Citrate synthase 1 (citA), Bacillus subtilis

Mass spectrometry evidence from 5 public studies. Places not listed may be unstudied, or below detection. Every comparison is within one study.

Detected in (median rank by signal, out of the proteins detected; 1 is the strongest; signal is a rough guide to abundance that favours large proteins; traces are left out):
* pellicle biofilm | rank 1200 of 2500 (1 study)
* cultured cells | rank 1000 of 1700 (4 studies, 920 to 1200)

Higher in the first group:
* Bacillus subtilis 168 cells grown in LB; transition phase vs late exponential phase, wild type: 5x (n=4)

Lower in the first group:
* Bacillus subtilis PY79 wild-type cells; 3% ethanol (60 min) vs untreated: 2.3x (n=3)
* Bacillus subtilis PY79 cells with clean deletion of rsbRA-rsbS and all other stressosome components; 3% ethanol (60 min) vs untreated, in stressosome deletion strain: 2.8x (n=3)
* pellicle biofilm of Bacillus subtilis NCIB 3610; 20 h vs 8 h of biofilm growth: 1.8x (n=3)
* pellicle biofilm of Bacillus subtilis NCIB 3610; 32 h vs 8 h of biofilm growth: 1.9x (n=3)